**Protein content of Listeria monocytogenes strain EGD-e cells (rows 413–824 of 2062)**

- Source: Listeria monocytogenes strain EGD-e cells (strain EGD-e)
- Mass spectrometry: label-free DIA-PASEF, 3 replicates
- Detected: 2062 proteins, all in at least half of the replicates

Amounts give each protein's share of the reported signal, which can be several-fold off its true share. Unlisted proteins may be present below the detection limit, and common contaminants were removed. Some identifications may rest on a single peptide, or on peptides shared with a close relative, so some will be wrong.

rank	gene	accession	name	share (ppm)	found_in
413	rsfS	Q92BM7	Ribosomal silencing factor RsfS	440	3/3
414	lmo0122	Q8YAK2	Lmo0122 protein	440	3/3
415	proA	Q93Q55	Gamma-glutamyl phosphate reductase	440	3/3
416	lmo1017	Q8Y897	Lmo1017 protein	430	3/3
417	lmo1373	Q8Y7B3	Lmo1373 protein	430	3/3
418	lmo1935	Q8Y5X0	Lmo1935 protein	430	3/3
419	lmo0319	Q7AP84	Lmo0319 protein	430	3/3
420	lmo2050	Q8Y5K9	UvrABC system protein A	430	3/3
421	gbuC	Q8Y898	GbuC protein	430	3/3
422	lmo0369	Q8Y9Z8	Probable transcriptional regulatory protein lmo0369	430	3/3
423	lmo0788	Q8Y8V4	Lmo0788 protein	430	3/3
424	lmo1078	Q8Y840	UTP--glucose-1-phosphate uridylyltransferase	420	3/3
425	rsbW	Q8Y8K6	Serine-protein kinase RsbW	420	3/3
426	lmo1029	Q8Y888	Lmo1029 protein	420	3/3
427	parE	Q8Y7J1	DNA topoisomerase 4 subunit B	420	3/3
428	lmo2433	Q8Y4K5	Lmo2433 protein	420	3/3
429	lmo0292	Q8YA67	Lmo0292 protein	420	3/3
430	alsS	Q8Y5Q0	AlsS protein	420	3/3
431	lmo0124	Q8YAK0	Lmo0124 protein	410	3/3
432	trmFO	Q8Y7K1	Methylenetetrahydrofolate--tRNA-(uracil-5-)-methyltransferase TrmFO	410	3/3
433	ezrA	Q8Y6T8	Septation ring formation regulator EzrA	410	3/3
434	mtnN	Q8Y729	5'-methylthioadenosine/S-adenosylhomocysteine nucleosidase	410	3/3
435	tmk	Q8Y3Y6	Thymidylate kinase	410	3/3
436	lmo2574	Q8Y481	Lmo2574 protein	400	3/3
437	lmo1372	Q8Y7B4	2-oxoisovalerate dehydrogenase subunit alpha	400	3/3
438	lmo0554	Q8Y9H4	Lmo0554 protein	400	3/3
439	lmo1626	Q8Y6Q8	Lmo1626 protein	400	3/3
440	ribCF	Q8Y7F2	Bifunctional riboflavin kinase/FMN adenylyltransferase	400	3/3
441	ddl	Q8Y8P1	D-alanine--D-alanine ligase	400	3/3
442	lmo1738	Q8Y6E9	Lmo1738 protein	390	3/3
443	nadE	Q8Y825	NH(3)-dependent NAD(+) synthetase	390	3/3
444	lmo1393	Q8Y797	Lmo1393 protein	390	3/3
445	lmo1611	Q8Y6S2	Lmo1611 protein	390	3/3
446	ssb1	Q8YAR8	Single-stranded DNA-binding protein 1	390	3/3
447	pdp	Q8Y5R3	Pyrimidine-nucleoside phosphorylase	390	3/3
448	lmo1389	Q8Y7A1	Lmo1389 protein	390	3/3
449	acpP	P63439	Acyl carrier protein	390	3/3
450	lmo0536	Q92EC0	6-phospho-beta-glucosidase	390	3/3
451	rsbV	P0A4J8	Anti-sigma-B factor antagonist	380	3/3
452	atpC	Q8Y4C2	ATP synthase epsilon chain	380	3/3
453	lmo1967	Q8Y5T8	Uncharacterized protein Lmo1967	380	3/3
454	lmo2460	Q8Y4I0	Lmo2460 protein	380	3/3
455	efp	P64032	Elongation factor P	380	3/3
456	luxS	Q8Y7I9	S-ribosylhomocysteine lyase	380	3/3
457	lmo1395	Q8Y795	Lmo1395 protein	380	3/3
458	lmo2569	Q8Y486	Lmo2569 protein	370	3/3
459	apt	P0A2X5	Adenine phosphoribosyltransferase	370	3/3
460	lmo0163	Q8YAG3	Lmo0163 protein	370	3/3
461	lmo1231	Q8Y7P2	Lmo1231 protein	370	3/3
462	lmo0774	Q8Y8W8	Lmo0774 protein	360	3/3
463	lmo2319	Q8Y4W0	Lmo2319 protein	360	3/3
464	folC	Q8Y6Y0	Dihydrofolate synthase/folylpolyglutamate synthase	360	3/3
465	lisR	Q92BX8	Two-component response regulator	360	3/3
466	tsaD	Q8Y5I7	tRNA N6-adenosine threonylcarbamoyltransferase	360	3/3
467	rsmA	Q8YAE2	Ribosomal RNA small subunit methyltransferase A	350	3/3
468	lmo1334	Q8Y7E8	Lmo1334 protein	350	3/3
469	lmo2119	Q8Y5E5	Lmo2119 protein	350	3/3
470	lmo2110	Q8Y5F4	Mannose-6-phosphate isomerase	350	3/3
471	lmo1851	Q8Y649	Lmo1851 protein	350	3/3
472	lmo1092	Q8Y826	Nicotinate phosphoribosyltransferase	350	3/3
473	lmo2751	Q8Y3T0	Lmo2751 protein	350	3/3
474	lmo1495	Q8Y728	Lmo1495 protein	350	3/3
475	lmo2792	Q8Y3P3	Lmo2792 protein	350	3/3
476	lmo1255	Q8Y7L9	Lmo1255 protein	350	3/3
477	lmo1318	Q8Y7G3	Putative zinc metalloprotease Lmo1318	350	3/3
478	lmo1753	Q8Y6D4	Lmo1753 protein	340	3/3
479	rqcP	Q9ZIM1	RQC P-site tRNA stabilizing factor	340	3/3
480	lmo2053	Q8Y5K6	Lmo2053 protein	340	3/3
481	yidC2	Q8Y3I2	Membrane protein insertase YidC 2	340	3/3
482	glyA	Q8Y4B2	Serine hydroxymethyltransferase	340	3/3
483	lmo1668	Q8Y6L6	Lmo1668 protein	340	3/3
484	nadK2	P65770	NAD kinase 2	340	3/3
485	acyP	Q8Y7A7	Acylphosphatase	340	3/3
486	lmo1058	P67356	UPF0223 protein lmo1058	340	3/3
487	lmo1602	Q8Y6T1	Lmo1602 protein	340	3/3
488	dltB	Q7AP77	Teichoic acid D-alanyltransferase	340	3/3
489	lmo2313	Q8Y4W6	Lmo2313 protein	330	3/3
490	parA	Q926W7	Sporulation initiation inhibitor protein Soj	330	3/3
491	fabZ	Q8Y4C6	3-hydroxyacyl-[acyl-carrier-protein] dehydratase FabZ	330	3/3
492	hemE	Q8Y564	Uroporphyrinogen decarboxylase	330	3/3
493	lmo0153	Q8YAH3	Lmo0153 protein	330	3/3
494	lmo1688	Q8Y6J6	Lmo1688 protein	330	3/3
495	lmo2153	Q8Y5B4	Lmo2153 protein	330	3/3
496	lmo0278	Q8YA81	Lmo0278 protein	330	3/3
497	yhaM	Q8Y556	3'-5' exoribonuclease YhaM	330	3/3
498	minC	Q8Y6Y6	Probable septum site-determining protein MinC	330	3/3
499	lmo2358	Q8Y4S4	Lmo2358 protein	330	3/3
500	lmo0556	Q8Y9H2	Lmo0556 protein	330	3/3
501	aguA2	Q8YAS3	Putative agmatine deiminase 2	320	3/3
502	cspLA	P0A355	Cold shock-like protein CspLA	320	3/3
503	lmo2209	Q8Y567	Lmo2209 protein	320	3/3
504	lmo1636	Q8Y6P8	Lmo1636 protein	320	3/3
505	lmo0931	Q8Y8H3	lipoate--protein ligase	320	3/3
506	iap	P21171	Probable endopeptidase p60	320	3/3
507	lmo0147	Q8YAH9	Lmo0147 protein	320	3/3
508	RsbR	Q8Y8K9	RsbR protein	310	3/3
509	lmo1073	Q8Y845	Lmo1073 protein	310	3/3
510	lmo1463	Q8Y749	Cytidine deaminase	310	3/3
511	lmo2217	Q8Y559	Lmo2217 protein	310	3/3
512	lmo0644	Q8Y989	Lmo0644 protein	310	3/3
513	gmk	Q8Y672	Guanylate kinase	310	3/3
514	dltA	Q8Y8D4	D-alanine--D-alanyl carrier protein ligase	310	3/3
515	lmo1283	Q8Y7J4	Lmo1283 protein	310	3/3
516	lmo2229	Q8Y547	Lmo2229 protein	310	3/3
517	purS	Q92AN7	Phosphoribosylformylglycinamidine synthase subunit PurS	310	3/3
518	purD	Q8Y6C6	Phosphoribosylamine--glycine ligase	300	3/3
519	cls	Q8Y4E3	Cardiolipin synthase	300	3/3
520	lmo0521	Q8Y9K6	6-phospho-beta-glucosidase	300	3/3
521	lmo0785	Q8Y8V7	Lmo0785 protein	300	3/3
522	citZ	Q8Y6W4	Citrate synthase	300	3/3
523	fmt	Q8Y676	Methionyl-tRNA formyltransferase	300	3/3
524	lmo0261	Q8YA94	Lmo0261 protein	300	3/3
525	lmo1492	Q8Y731	Lmo1492 protein	300	3/3
526	lmo1467	Q7AP63	PhoH-like protein	300	3/3
527	lmo2224	Q8Y552	UPF0754 membrane protein lmo2224	300	3/3
528	lmo2705	Q8Y3X4	Lmo2705 protein	300	3/3
529	gadB	Q9EYW9	Glutamate decarboxylase beta	300	3/3
530	queA	Q8Y6Z9	S-adenosylmethionine:tRNA ribosyltransferase-isomerase	300	3/3
531	lmo0107	Q8YAL1	Lmo0107 protein	290	2/3
532	dat	P0DJL9	D-alanine aminotransferase	290	3/3
533	khpB	Q8Y3I3	RNA-binding protein KhpB	290	3/3
534	fhs	Q8Y624	Formate--tetrahydrofolate ligase	290	3/3
535	spl	Q7AP49	Peptidoglycan lytic protein P45	290	3/3
536	cspLB	P0A357	Cold shock-like protein CspLB	290	3/3
537	hslV	Q8Y7J9	ATP-dependent protease subunit HslV	290	3/3
538	lmo1414	Q8Y782	acetyl-CoA C-acetyltransferase	290	3/3
539	mutS	Q8Y789	DNA mismatch repair protein MutS	290	3/3
540	lmo0956	Q8Y8E8	N-acetylglucosamine-6-phosphate deacetylase	290	3/3
541	lmo1691	Q8Y6J3	dUTP diphosphatase	290	3/3
542	gcvH	Q8Y4L2	Glycine cleavage system H protein	290	3/3
543	deoB	Q8Y5V1	Phosphopentomutase	290	3/3
544	aroE	Q8Y733	Shikimate dehydrogenase (NADP(+))	290	3/3
545	lmo1304	Q8Y7H5	UPF0291 protein lmo1304	290	3/3
546	lmo0907	Q8Y8J4	phosphoglycerate mutase (2,3-diphosphoglycerate-dependent)	290	3/3
547	lmo0185	Q8YAE5	Lmo0185 protein	280	3/3
548	mutS2	Q8Y7P1	Endonuclease MutS2	280	3/3
549	galE	Q8Y4G6	UDP-glucose 4-epimerase	280	3/3
550	lmo1239	Q8Y7N5	dITP/XTP pyrophosphatase	280	3/3
551	hisS	Q8Y708	Histidine--tRNA ligase	280	3/3
552	nagB	Q8Y8E7	Glucosamine-6-phosphate deaminase	280	3/3
553	lmo0640	Q8Y993	Lmo0640 protein	280	3/3
554	lmo1269	Q8Y7K8	Signal peptidase I	280	3/3
555	lmo1887	Q8Y615	Lmo1887 protein	280	3/3
556	lmo1919	Q8Y5Y4	Lmo1919 protein	280	3/3
557	lmo1737	Q8Y6F0	Lmo1737 protein	280	3/3
558	chdC	Q8Y5F1	Coproheme decarboxylase	280	3/3
559	lmo1703	Q8Y6I1	Uncharacterized RNA methyltransferase lmo1703	280	3/3
560	lmo2402	Q928N1	Lmo2402 protein	280	3/3
561	purM	Q8Y6C3	Phosphoribosylformylglycinamidine cyclo-ligase	270	3/3
562	lmo2372	Q8Y4R2	Putative hemin import ATP-binding protein HrtA	270	3/3
563	prfA	Q8Y4A8	Peptide chain release factor 1	270	3/3
564	lmo1621	Q8Y6R3	Lmo1621 protein	270	3/3
565	pdxT	Q8Y5G1	Pyridoxal 5'-phosphate synthase subunit PdxT	270	3/3
566	thrS	Q8Y6X2	Threonine--tRNA ligase	270	3/3
567	lmo0965	Q8Y8D9	Lmo0965 protein	270	3/3
568	lmo0268	Q8YA91	Lmo0268 protein	270	3/3
569	lmo0707	Q8Y934	Flagellar hook-associated protein 2	270	3/3
570	lmo0106	Q8YAL2	Lmo0106 protein	270	3/3
571	lmo1949	Q8Y5V6	Pseudouridine synthase	270	3/3
572	lmo0370	Q8Y9Z7	Protein YjdM	260	3/3
573	lmo2073	Q8Y5I9	Lmo2073 protein	260	3/3
574	lmo2252	Q8Y525	Aminotransferase	260	3/3
575	lmo1012	Q8Y8A0	N-acetyldiaminopimelate deacetylase	260	3/3
576	glnR	Q92C55	GlnR protein	260	3/3
577	ssb2	Q8Y4X1	Single-stranded DNA-binding protein 2	260	3/3
578	lmo2303	Q8Y4X6	Protein gp66	260	3/3
579	lmo2515	Q927X8	Lmo2515 protein	260	3/3
580	rnhC	Q8Y7P5	Ribonuclease HIII	260	3/3
581	sul	Q8YAC2	Dihydropteroate synthase	260	3/3
582	lmo0663	Q8Y970	Lmo0663 protein	260	3/3
583	relA	Q8Y706	GTP pyrophosphokinase	260	3/3
584	lmo2013	Q8Y5P3	Lmo2013 protein	260	3/3
585	accA	Q8Y6V9	Acetyl-coenzyme A carboxylase carboxyl transferase subunit alpha	260	3/3
586	lmo2369	Q8Y4R5	Lmo2369 protein	260	3/3
587	lmo1903	Q8Y600	Lmo1903 protein	250	3/3
588	lmo2413	Q8Y4M4	cysteine desulfurase	250	3/3
589	lmo1643	Q8Y6P1	Lmo1643 protein	250	3/3
590	lmo0685	Q7AP82	Lmo0685 protein	250	2/3
591	xseA	Q8Y7C4	Exodeoxyribonuclease 7 large subunit	250	3/3
592	smpB	P66860	SsrA-binding protein	250	3/3
593	lmo1243	Q8Y7N1	Lmo1243 protein	250	3/3
594	dltD	Q7AP78	Protein DltD	250	3/3
595	lmo0553	Q8Y9H5	Lmo0553 protein	250	3/3
596	lmo2817	Q8Y3L8	Lmo2817 protein	250	3/3
597	lmo1862	Q8Y638	Lmo1862 protein	250	3/3
598	lmo1822	Q8Y677	16S rRNA (cytosine(967)-C(5))-methyltransferase	250	3/3
599	lmo0669	Q8Y964	Lmo0669 protein	250	3/3
600	lmo0285	Q8YA74	Lipoprotein	240	3/3
601	lmo0633	Q8Y999	Lmo0633 protein	240	2/3
602	lmo1812	Q8Y685	L-serine dehydratase	240	3/3
603	lmo0942	Q8Y8G2	Lmo0942 protein	240	3/3
604	glyQ	Q8Y753	Glycine--tRNA ligase alpha subunit	240	3/3
605	lmo1521	Q8Y707	Lmo1521 protein	240	3/3
606	lmo2151	Q8Y5B5	Lmo2151 protein	240	3/3
607	lmo1306	P67288	UPF0154 protein lmo1306	240	3/3
608	lmo1747	Q8Y6E0	Lmo1747 protein	240	3/3
609	lmo2354	Q8Y4S8	Lmo2354 protein	240	3/3
610	lmo1503	P60357	UPF0297 protein lmo1503	240	3/3
611	lmo1717	Q8Y6G9	type I site-specific deoxyribonuclease	240	3/3
612	rimM	Q8Y6A2	Ribosome maturation factor RimM	240	3/3
613	lmo2713	Q8Y3W6	Secreted protein with 1 GW repeat	240	3/3
614	lmo0018	Q8YAU5	Beta-glucosidase	240	3/3
615	lmo1515	Q8Y711	Lmo1515 protein	240	3/3
616	lmo1065	Q8Y853	UPF0637 protein lmo1065	240	3/3
617	purF	Q8Y6C2	Amidophosphoribosyltransferase	240	3/3
618	lmo1432	Q8Y769	Lmo1432 protein	240	3/3
619	lmo2060	Q8Y5K0	Lmo2060 protein	240	3/3
620	lmo0729	Q8Y913	Lmo0729 protein	230	3/3
621	lmo2462	Q8Y4H9	Lmo2462 protein	230	3/3
622	lmo1068	Q8Y850	Lmo1068 protein	230	3/3
623	lmo2767	Q8Y3R6	Lmo2767 protein	230	3/3
624	lmo1079	Q8Y839	Lmo1079 protein	230	3/3
625	smc	Q8Y692	Chromosome partition protein Smc	230	3/3
626	lmo1250	Q8Y7M4	Lmo1250 protein	230	3/3
627	ndk	Q8Y5X4	Nucleoside diphosphate kinase	230	3/3
628	arpJ	Q8Y527	ArpJ protein	230	3/3
629	addB	Q8Y510	ATP-dependent helicase/deoxyribonuclease subunit B	230	3/3
630	gshAB	Q8Y3R3	Glutathione biosynthesis bifunctional protein GshAB	230	3/3
631	ami	Q8Y496	Autolysin, amidase	230	3/3
632	cydA	Q927C3	CydA protein	230	3/3
633	lmo1438	Q8Y763	Lmo1438 protein	230	3/3
634	lmo0533	Q8Y9J4	UPF0237 protein lmo0533	230	3/3
635	lmo2695	Q8Y3Y4	phosphoenolpyruvate--glycerone phosphotransferase	230	3/3
636	lmo2256	Q929B9	Lmo2256 protein	230	3/3
637	lmo0600	Q8Y9D2	Lmo0600 protein	230	3/3
638	lmo0494	Q8Y9N1	Lmo0494 protein	220	3/3
639	lmo1922	Q8Y5Y1	Lmo1922 protein	220	3/3
640	rlmN	Q8Y9P2	Probable dual-specificity RNA methyltransferase RlmN	220	3/3
641	lmo1514	Q8Y712	Replication-associated recombination protein A	220	3/3
642	lmo0412	Q8Y9V8	Lmo0412 protein	220	3/3
643	tdk	Q8Y4A7	Thymidine kinase	220	3/3
644	purH	Q8Y6C5	Bifunctional purine biosynthesis protein PurH	220	3/3
645	lmo1744	Q8Y6E3	Lmo1744 protein	220	3/3
646	lmo1528	Q8Y702	Lmo1528 protein	220	3/3
647	lmo0123	Q8YAK1	Lmo0123 protein	220	3/3
648	addA	Q8Y511	ATP-dependent helicase/nuclease subunit A	220	3/3
649	lmo0613	Q8Y9B9	Lmo0613 protein	220	3/3
650	lmo2450	Q8Y4I9	Lmo2450 protein	220	3/3
651	lmo1649	Q8Y6N5	Lmo1649 protein	220	3/3
652	lmo0227	Q8YAB9	tRNA-dihydrouridine synthase	220	3/3
653	lmo0592	Q8Y9D8	Lmo0592 protein	220	3/3
654	msrA	Q8Y640	Peptide methionine sulfoxide reductase MsrA	220	3/3
655	pyrE	Q8Y668	Orotate phosphoribosyltransferase	220	3/3
656	lmo1555	Q8Y6X6	Uroporphyrinogen-III synthase	220	3/3
657	lmo1908	Q8Y5Z5	Lmo1908 protein	220	3/3
658	lmo2720	Q8Y3W1	Lmo2720 protein	220	3/3
659	lmo1830	Q8Y669	Lmo1830 protein	220	3/3
660	lmo2166	Q8Y5A3	Lmo2166 protein	220	3/3
661	lmo2021	Q8Y5N6	Lmo2021 protein	210	3/3
662	hprK	Q8Y4G1	HPr kinase/phosphorylase	210	3/3
663	hemC	Q8Y6X5	Porphobilinogen deaminase	210	3/3
664	lmo0813	Q8Y8T1	fructokinase	210	3/3
665	lmo0137	Q8YAI9	Lmo0137 protein	210	3/3
666	lmo0581	Q8Y9E8	Lmo0581 protein	210	3/3
667	lmo1240	Q8Y7N4	Phosphoesterase	210	3/3
668	pheA	Q8Y6Z4	Prephenate dehydratase	210	3/3
669	lmo0047	Q8YAR7	Lmo0047 protein	210	3/3
670	lmo0194	Q8YAD7	ABC transporter, ATP-binding protein	210	3/3
671	mutM	Q8Y6W7	Formamidopyrimidine-DNA glycosylase	210	3/3
672	lmo0170	Q8YAF6	Lmo0170 protein	210	3/3
673	lmo0619	Q8Y9B3	Lmo0619 protein	210	3/3
674	obg	Q8Y6Z3	GTPase Obg	210	3/3
675	lmo2360	Q8Y4S2	Transmembrane protein	210	3/3
676	lmo1886	Q8Y616	Metal-dependent carboxypeptidase	210	3/3
677	cydC	Q8Y3W3	CydC protein	200	3/3
678	lmo2421	Q8Y4L6	histidine kinase	200	3/3
679	rimP	Q8Y7G0	Ribosome maturation factor RimP	200	3/3
680	nfo	Q8Y756	Probable endonuclease 4	200	3/3
681	cydD	Q8Y3W4	CydD protein	200	3/3
682	lmo2658	Q8Y419	Lmo2658 protein	200	3/3
683	lmo2152	Q929L9	Lmo2152 protein	200	3/3
684	lmo1979	Q8Y5S6	Lmo1979 protein	200	3/3
685	lmo0429	Q8Y9U1	Lmo0429 protein	200	3/3
686	lmo0906	Q8Y8J5	Glutathione reductase	200	3/3
687	lmo1083	Q8Y835	dTDP-glucose 4,6-dehydratase	200	3/3
688	lmo0130	Q8YAJ5	Cell wall protein Lmo0130	200	3/3
689	lmo2636	Q8Y437	FAD:protein FMN transferase	200	3/3
690	lmo1371	Q8Y7B5	Dihydrolipoyl dehydrogenase	200	3/3
691	lmo1687	Q8Y6J7	Nucleoside triphosphate/diphosphate phosphatase	200	3/3
692	lmo0375	Q8Y9Z2	Lmo0375 protein	200	3/3
693	tagH	Q8Y843	Teichoic acids export ATP-binding protein TagH	200	3/3
694	lmo1526	Q8Y704	Lmo1526 protein	200	3/3
695	lmo1745	Q8Y6E2	Lmo1745 protein	200	3/3
696	mfd	Q8YAD0	Transcription-repair-coupling factor	200	3/3
697	murG	Q8Y5M2	UDP-N-acetylglucosamine--N-acetylmuramyl-(pentapeptide) pyrophosphoryl-undecaprenol N-acetylglucosamine transferase	190	3/3
698	lmo1452	P53434	GTP cyclohydrolase 1 type 2 homolog	190	3/3
699	hslU	Q8Y7J8	ATP-dependent protease ATPase subunit HslU	190	3/3
700	nadK1	Q8Y8D7	NAD kinase 1	190	3/3
701	trmB	Q8Y6R8	tRNA (guanine-N(7)-)-methyltransferase	190	3/3
702	xpt	Q8Y617	Xanthine phosphoribosyltransferase	190	3/3
703	mraY	Q8Y5M0	Phospho-N-acetylmuramoyl-pentapeptide-transferase	190	3/3
704	lmo1612	Q8Y6S1	Lmo1612 protein	190	3/3
705	rex	P60384	Redox-sensing transcriptional repressor Rex	190	3/3
706	lmo2824	Q8Y3L1	D-3-phosphoglycerate dehydrogenase	190	3/3
707	lmo0841	Q8Y8Q5	Calcium-transporting ATPase lmo0841	190	3/3
708	dnaX	Q8Y3X5	DNA-directed DNA polymerase	190	3/3
709	lmo0052	Q8YAR3	Cyclic-di-AMP phosphodiesterase	190	3/3
710	rho	Q8Y4A3	Transcription termination factor Rho	190	3/3
711	lmo2474	Q8Y4G9	Nucleotide-binding protein lmo2474	190	3/3
712	lmo1091	Q8Y827	Lmo1091 protein	190	3/3
713	stp	Q8Y678	Serine/threonine phosphatase stp	190	3/3
714	lmo0814	Q8Y8T0	Probable nitronate monooxygenase	190	3/3
715	nifJ	Q8Y8R6	NifJ protein	190	3/3
716	ftsK	Q8Y7A3	DNA translocase FtsK	190	3/3
717	lmo2592	Q8Y463	Lmo2592 protein	190	3/3
718	lmo2452	Q8Y4I7	Lmo2452 protein	190	3/3
719	dnaG	P47762	DNA primase	190	3/3
720	cinA	Q8Y793	Putative competence-damage inducible protein	180	3/3
721	lmo0620	Q8Y9B2	Lmo0620 protein	180	3/3
722	lmo1272	Q8Y7K5	Ribosome biogenesis GTPase A	180	3/3
723	yidC1	Q8Y7A9	Membrane protein insertase YidC 1	180	3/3
724	lmo2374	Q8Y4R0	Aspartokinase	180	3/3
725	lmo1470	Q7AP62	Ribosomal RNA small subunit methyltransferase E	180	3/3
726	lmo0903	Q8Y8J8	Lmo0903 protein	180	3/3
727	lmo1683	Q8Y6K1	Lmo1683 protein	180	3/3
728	lmo0525	Q8Y9K2	Lmo0525 protein	180	3/3
729	lmo1006	Q8Y8A4	Aminotransferase	180	3/3
730	lmo1604	Q8Y6S9	Lmo1604 protein	180	3/3
731	lmo0847	Q8Y8P9	Lmo0847 protein	180	3/3
732	lmo1457	P67195	Putative pyruvate, phosphate dikinase regulatory protein 1	180	3/3
733	lmo0266	Q8YA93	Lmo0266 protein	180	3/3
734	lmo2550	Q7AP48	Lmo2550 protein	180	3/3
735	sigB	Q7AP79	RNA polymerase sigma factor	180	3/3
736	lmo2439	Q8Y4J9	Lmo2439 protein	180	3/3
737	qoxC	Q8YAU8	Quinol oxidase subunit 3	180	3/3
738	lmo2438	Q8Y4K0	Lmo2438 protein	180	3/3
739	panC	Q8Y602	Pantothenate synthetase	180	3/3
740	trxB	O32823	Thioredoxin reductase	180	3/3
741	murI	Q8Y7N7	Glutamate racemase	180	3/3
742	lmo2466	Q8Y4H5	Lmo2466 protein	180	3/3
743	lmo2111	Q8Y5F3	Lmo2111 protein	180	3/3
744	lmo2412	Q8Y4M5	Lmo2412 protein	180	3/3
745	buk	Q8Y7B6	Probable butyrate kinase	180	3/3
746	lmo0953	Q8Y8F1	Lmo0953 protein	170	3/3
747	lmo0950	Q8Y8F4	Lmo0950 protein	170	3/3
748	lmo0530	Q8Y9J7	Lmo0530 protein	170	3/3
749	lmo0352	Q8YA14	Lmo0352 protein	170	3/3
750	lmo2710	Q8Y3W9	Lmo2710 protein	170	3/3
751	proC	Q8Y9X2	Pyrroline-5-carboxylate reductase	170	3/3
752	rpmF1	Q8Y9N9	Large ribosomal subunit protein bL32A	170	3/3
753	murA2	Q8Y4A2	UDP-N-acetylglucosamine 1-carboxyvinyltransferase 2	170	3/3
754	lmo0593	Q8Y9D7	Lmo0593 protein	170	3/3
755	pth	Q8YAD1	Peptidyl-tRNA hydrolase	170	3/3
756	lmo0184	Q8YAE6	oligo-1,6-glucosidase	170	3/3
757	lmo0770	Q8Y8X2	Lmo0770 protein	170	3/3
758	lmo0513	Q8Y9L4	Lmo0513 protein	170	3/3
759	dinG	Q8Y604	3'-5' exonuclease DinG	170	3/3
760	lmo1872	Q8Y628	Lmo1872 protein	170	3/3
761	lmo0271	Q8YA88	Lmo0271 protein	170	3/3
762	lmo2537	Q8Y4B4	UDP-N-acetylglucosamine 2-epimerase (non-hydrolyzing)	170	3/3
763	lmo1726	Q8Y6G1	Lmo1726 protein	170	3/3
764	lmo0391	Q8Y9X6	Lmo0391 protein	170	3/3
765	lmo2491	Q8Y4F3	Lmo2491 protein	170	3/3
766	hemA	Q8Y6X4	Glutamyl-tRNA reductase	170	3/3
767	lysA	Q8Y5V3	Diaminopimelate decarboxylase	170	3/3
768	lmo2324	Q8Y4V6	Lmo2324 protein	170	3/3
769	lmaC	Q7AP95	LmaC protein	170	3/3
770	lmo1212	Q8Y7R0	Lmo1212 protein	170	2/3
771	glpD	Q8Y7I4	Glycerol-3-phosphate dehydrogenase	170	3/3
772	lmo0234	Q48762	Uncharacterized PIN and TRAM-domain containing protein Lmo0234	160	3/3
773	lmo0976	Q8Y8D2	Lmo0976 protein	160	3/3
774	rnz	Q8Y5S8	Ribonuclease Z	160	3/3
775	lmo1023	Q92CZ9	Lmo1023 protein	160	3/3
776	lmo0084	Q8YAN3	Lmo0084 protein	160	3/3
777	srtA	Q8Y8H5	Sortase A	160	3/3
778	lmo1828	Q8Y671	Lmo1828 protein	160	3/3
779	lmo1743	Q8Y6E4	Lmo1743 protein	160	3/3
780	lmo0730	Q8Y912	Lmo0730 protein	160	3/3
781	lmo0913	Q8Y8I9	Aldehyde dehydrogenase	160	3/3
782	lmo0884	Q8Y8L3	Coproporphyrinogen III oxidase	160	3/3
783	aroB	Q8Y5X6	3-dehydroquinate synthase	160	3/3
784	lmo2296	Q8Y4Y3	Lmo2296 protein	160	3/3
785	lmo1854	Q8Y646	Lmo1854 protein	160	3/3
786	lmo1751	Q8Y6D6	Uncharacterized RNA methyltransferase lmo1751	160	3/3
787	menD	Q8Y6K9	2-succinyl-5-enolpyruvyl-6-hydroxy-3-cyclohexene-1-carboxylate synthase	160	3/3
788	lmo0946	Q8Y8F8	Lmo0946 protein	160	3/3
789	lmo2048	Q8Y5L1	Lmo2048 protein	160	3/3
790	msrB	Q8Y641	Peptide methionine sulfoxide reductase MsrB	160	3/3
791	lmo0575	Q8Y9F3	Lmo0575 protein	160	3/3
792	lmo0626	Q8Y9A6	Lmo0626 protein	160	3/3
793	polA	Q8Y6W6	DNA polymerase I	160	3/3
794	lmo2707	Q8Y3X2	Lmo2707 protein	160	3/3
795	lmo1061	Q8Y857	histidine kinase	160	2/3
796	lmo0126	Q8YAJ8	Lmo0126 protein	160	3/3
797	lmo0864	Q8Y8N2	Lmo0864 protein	160	2/3
798	lmo1575	Q8Y6V6	Lmo1575 protein	160	3/3
799	lmo1782	Q8Y6A9	Lmo1782 protein	160	3/3
800	lmo0138	Q8YAI8	Lmo0138 protein	160	3/3
801	lmo0927	Q8Y8H6	Lmo0927 protein	160	3/3
802	lmo0930	Q8Y8H4	Lmo0930 protein	160	3/3
803	lmo1843	Q8Y657	Pseudouridine synthase	150	3/3
804	noc	Q8Y3P1	Nucleoid occlusion protein	150	3/3
805	lmo0012	Q8YAV1	phosphomevalonate kinase	150	3/3
806	lmo1541	Q8Y6Z0	Ribosomal processing cysteine protease Prp	150	3/3
807	lmo2305	Q8Y4X4	Lmo2305 protein	150	3/3
808	zurR	P0A3E6	Transcriptional regulator ZurR	150	3/3
809	lmo2051	Q8Y5K8	endopeptidase La	150	3/3
810	lmo2674	Q8Y404	Lmo2674 protein	150	3/3
811	gcvPB	Q8Y7D3	Probable glycine dehydrogenase (decarboxylating) subunit 2	150	3/3
812	lmo2123	Q8Y5E1	Lmo2123 protein	150	3/3
813	dnaI	Q8Y6X1	Primosome component (Helicase loader) DnaI	150	3/3
814	def	Q8Y866	Peptide deformylase	150	3/3
815	aroD	Q8Y9N4	3-dehydroquinate dehydratase	150	3/3
816	lmo0483	Q8Y9P1	Lmo0483 protein	150	3/3
817	uvrC	Q8Y7P0	UvrABC system protein C	150	3/3
818	lmo2005	Q8Y5Q1	Lmo2005 protein	150	3/3
819	hfq	Q92C58	RNA-binding protein Hfq	150	3/3
820	lmo2446	Q8Y4J2	Lmo2446 protein	150	3/3
821	lmo1721	Q8Y6G6	Lmo1721 protein	150	3/3
822	murB	Q8Y776	UDP-N-acetylenolpyruvoylglucosamine reductase	150	3/3
823	lmo2297	Q8Y4Y2	Putative scaffolding protein	150	3/3
824	lmo1401	Q8Y791	Lmo1401 protein	150	3/3